**H(+)-transporting two-sector ATPase (TGGT1_256970), Toxoplasma gondii**

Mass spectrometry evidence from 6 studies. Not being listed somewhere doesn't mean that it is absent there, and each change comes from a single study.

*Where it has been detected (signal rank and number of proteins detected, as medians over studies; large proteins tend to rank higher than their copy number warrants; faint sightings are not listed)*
• tachyzoites — no. 160 of 4400 (3 studies, 140 to 210)
• cultured cells — no. 200 of 2600 (1 study)

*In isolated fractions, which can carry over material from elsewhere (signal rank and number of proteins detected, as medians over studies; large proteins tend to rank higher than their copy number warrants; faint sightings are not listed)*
• tachyzoites, vesicle-depleted supernatant — no. 120 of 510 (1 study)
• tachyzoites, secreted proteins — no. 180 of 610 (1 study)

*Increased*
• Toxoplasma gondii infection vs uninfected, in cultured human cells: quantified only in infected (n=6)